# Drosophila melanogaster Atg9 (Autophagy-related protein 9) [A0A0B4KF86]

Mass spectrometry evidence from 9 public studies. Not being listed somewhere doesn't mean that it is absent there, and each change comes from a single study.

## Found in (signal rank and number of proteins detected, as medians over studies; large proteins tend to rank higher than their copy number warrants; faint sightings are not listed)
• S2R+ cells [#1600 of 4200 (1 study)]
• prepupa [#2300 of 6900 (1 study)]
• midgut [#1700 of 2400 (1 study)]
• head [#3100 of 5300 (3 studies, 2700 to 3600)]
• larva [#3100 of 5100 (2 studies, 3000 to 3200)]

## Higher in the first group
• midguts of w1118 Drosophila melanogaster animals | 0 h RPF vs -4 h RPF | 1.6× (n=4)

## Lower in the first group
• dissected guts of adult female Drosophila melanogaster | P. entomophila infection (16 h) vs uninfected | 1.9× (n=5)

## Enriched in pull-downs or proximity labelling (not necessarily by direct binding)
• streptavidin pull-downs of biotinylated proteins from flies with pan-neuronal expression of TurboID-Rab2 | active TurboID-Rab2 Q65L vs inactive TurboID-Rab2 S20N | 200× (n=4)